**Rattus norvegicus Gamma-adducin (Add3)**

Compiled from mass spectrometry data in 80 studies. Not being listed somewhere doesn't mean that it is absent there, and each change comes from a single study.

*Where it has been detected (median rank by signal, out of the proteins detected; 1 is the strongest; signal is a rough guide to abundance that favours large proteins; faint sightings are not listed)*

- visual cortex [#280 of 1900 (1 study)]
- medial amygdala [#460 of 4500 (1 study)]
- neurointermediate lobe of pituitary [#600 of 7400 (2 studies, 520 to 670)]
- trigeminal ganglion [#500 of 4800 (1 study)]
- cerebellum molecular layer [#540 of 5100 (1 study)]
- lateral septum [#480 of 3800 (1 study)]
- cerebellar white matter [#660 of 4900 (1 study)]
- hippocampus [#620 of 4200 (10 studies, middle half 550 to 650)]
- primitive heart tube [#820 of 7100 (1 study)]
- kidney tubules [#850 of 5900 (1 study)]
- lung [#790 of 5100 (3 studies, 670 to 950)]
- nucleus accumbens [#900 of 5900 (2 studies, 800 to 1000)]
- frontal cortex [#900 of 5800 (2 studies, 770 to 1000)]
- kidney [#770 of 4000 (6 studies, 590 to 940)]
- spinal cord [#910 of 5500 (4 studies, 620 to 3000)]
- left atrium [#920 of 5600 (1 study)]
- neocortex [#700 of 3300 (1 study)]
- right atrium [#940 of 5700 (1 study)]
- thymus [#780 of 3800 (1 study)]
- brain [#780 of 3200 (7 studies, 570 to 1300)]
- glomerulus [#1100 of 6200 (1 study)]
- medial prefrontal cortex [#1000 of 4500 (1 study)]
- ovary [#850 of 2400 (1 study)]
- left ventricle [#1400 of 5400 (1 study)]
- right ventricle [#1400 of 5300 (1 study)]
- spinal dorsal horn [#790 of 1700 (1 study)]
- INS-1E cells [#1600 of 6300 (2 studies, 1200 to 2000)]
- cochlea [#900 of 2000 (1 study)]
- heart primordium [#1700 of 7200 (1 study)]
- spleen [#1100 of 2600 (1 study)]
- cultured neuronal cells [#1700 of 6300 (1 study)]
- PC12 cells [#1400 of 3600 (3 studies, 720 to 1400)]
- heart ventricle [#1100 of 2100 (1 study)]
- colon [#1100 of 1800 (1 study)]
- cerebral cortex [#1600 of 3900 (1 study)]
- heart left ventricle [#1500 of 3300 (4 studies, 790 to 2200)]
- testis [#1500 of 3000 (4 studies, 1300 to 1800)]
- submandibular gland [#1900 of 4700 (1 study)]
- atrial cardiomyocytes [#1900 of 4400 (1 study)]
- cortical neurons [#2000 of 4700 (1 study)]
- skeletal muscle [#1700 of 3400 (1 study)]
- heart [#1900 of 4300 (6 studies, 980 to 2400)]
- oligodendrocyte precursor cells [#1800 of 3400 (1 study)]
- liver [#2000 of 4100 (4 studies, 1400 to 2400)]
- cardiomyocytes [#2300 of 5500 (1 study)]
- INS-1 832/13 cells [#1900 of 3200 (1 study)]
- Sertoli cells [#2200 of 4400 (1 study)]
- cardiomyocyte-neuron co-culture [#1700 of 2500 (1 study)]
- prostate [#2500 of 3900 (1 study)]
- bone marrow mesenchymal stromal cells [#4200 of 7300 (1 study)]

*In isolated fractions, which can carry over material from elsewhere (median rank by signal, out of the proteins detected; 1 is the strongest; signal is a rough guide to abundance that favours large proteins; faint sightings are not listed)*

- INS-1E cells, nucleus [#380 of 9300 (1 study)]
- hippocampus, synaptoneurosomes [#290 of 3800 (1 study)]
- spermatids, manchette [#350 of 1700 (1 study)]
- frontal cortex, synaptosomes [#730 of 6700 (1 study)]
- striatum, membranes [#530 of 2400 (1 study)]
- PC12 cells, culture medium [#530 of 1900 (1 study)]
- prefrontal cortex, synaptosomes [#520 of 1800 (1 study)]
- hippocampus, synaptosomes [#570 of 2100 (1 study)]
- INS-1E cells, cytoplasm [#1700 of 6800 (1 study)]

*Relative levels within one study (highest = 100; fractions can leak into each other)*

- brain 100, kidney 89, lung 76, spleen 39, down to liver 11
- kidney 100, lung 80, testis 35, skeletal muscle 33
- microvascular fragment spheroids 100, angiotumoroids 45
- fractions of INS-1E cells: nucleus 100, cytoplasm 10, whole 8, membranes 2

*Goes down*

- angiotumoroid (tumor cells plus microvascular fragments) vs microvascular fragment spheroid [angiotumoroids of primary rat breast tumor cells co-cultured with adipose-derived microvascular fragments in low-attachment culture vs spheroids of rat adipose-derived microvascular fragments grown in low-attachment culture]: 2.1-fold (n=4)
- 3 days of differentiation vs undifferentiated myoblasts [membrane-enriched fraction of rat L6 myoblast cell line differentiated into myotubes]: 1.4-fold (n=3)
- iE-DAP (24 h) vs untreated [rat alveolar macrophage NR8383 cells]: 1.7-fold (n=4)

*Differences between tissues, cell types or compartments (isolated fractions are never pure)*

- membrane fraction vs total lysate [Rattus norvegicus INS-1E cells]: 5.9-fold lower (n=3)
- nucleus vs total lysate [Rattus norvegicus INS-1E cells]: 11-fold higher (n=3)
- left atrium vs left ventricle [heart tissue of rats]: 1.6-fold higher (n=3)
- liver vs brain [Rattus norvegicus]: 9.7-fold lower (n=8, technical repeats)
- right atrium vs right ventricle [heart tissue of rats]: 1.6-fold higher (n=3)
- leg muscle vs kidney [Rattus norvegicus]: 2.6-fold lower (n=4)
- testis vs liver, both fresh frozen [Rattus norvegicus]: 4.2-fold higher (n=4)
- testis vs kidney [Rattus norvegicus]: 2.8-fold lower (n=4)

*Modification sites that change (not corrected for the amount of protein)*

- S680 phosphorylation (Q62847): hyperosmotic stress vs untreated [differentiated rat L6 myotubes]: 3.3-fold lower (n=3)